== Sus scrofa Anion exchange protein (SLC4A1) [K7GR72] ==

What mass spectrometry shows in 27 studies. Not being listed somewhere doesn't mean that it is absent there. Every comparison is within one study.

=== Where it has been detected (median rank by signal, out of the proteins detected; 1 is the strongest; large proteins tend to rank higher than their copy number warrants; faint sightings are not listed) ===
- lung	rank 45 of 2800 (2 studies, 28 to 62)
- endometrium	rank 210 of 5100 (1 study)
- longissimus dorsi muscle	rank 330 of 5100 (1 study)
- lung	rank 330 of 4200 (2 studies, 72 to 590)
- right atrium	rank 440 of 5200 (1 study)
- peripheral blood mononuclear cells	rank 350 of 2800 (1 study)
- blood plasma	rank 280 of 1000 (1 study)
- lung upper lobe	rank 490 of 2900 (1 study)
- lung lower lobe	rank 670 of 3200 (1 study)
- fermented sausage (Sus scrofa with Lactococcus lactis)	rank 760 of 1900 (1 study)
- right ventricle	rank 1200 of 5000 (1 study)
- cecum	rank 1000 of 3500 (1 study)
- cerebrospinal fluid	rank 480 of 740 (1 study)
- left atrium	rank 1300 of 5200 (1 study)
- vocal fold	rank 780 of 1600 (1 study)
- left ventricle	rank 1600 of 5000 (1 study)
- small intestine submucosa	rank 910 of 1300 (1 study)
- liver	rank 1700 of 3700 (2 studies, 1100 to 2200)
- kidney	rank 1700 of 3300 (1 study)
- heart left ventricle	rank 1800 of 3500 (1 study)
- heart	rank 1500 of 2400 (1 study)
- pancreas	rank 2700 of 6500 (2 studies, 2200 to 3300)
- anterior pituitary cells	rank 3700 of 6400 (1 study)
- pituitary gland	rank 4000 of 6400 (1 study)

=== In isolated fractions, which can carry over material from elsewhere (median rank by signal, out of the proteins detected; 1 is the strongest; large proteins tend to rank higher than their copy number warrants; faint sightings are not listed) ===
- gastric parietal cells, tubulovesicles	rank 390 of 2400 (1 study)
- liver, microsomes	rank 490 of 1800 (1 study)

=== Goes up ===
- 240 days vs 60 days of age — backfat of Ningxiang barrow pigs — 1.6× (n=3)
- 360 days vs 60 days of age — backfat of Ningxiang barrow pigs — 1.4× (n=3)
- abdominal sepsis with early APRV vs sham laparotomy — blood plasma of female Yorkshire pigs depleted of abundant proteins, 36 h into the experiment — 2.5× (n=4)

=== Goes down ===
- endpoint after lavage and harmful ventilation vs before injury — lung biopsies of anaesthetised Yorkshire pigs — 3.6× (n=2)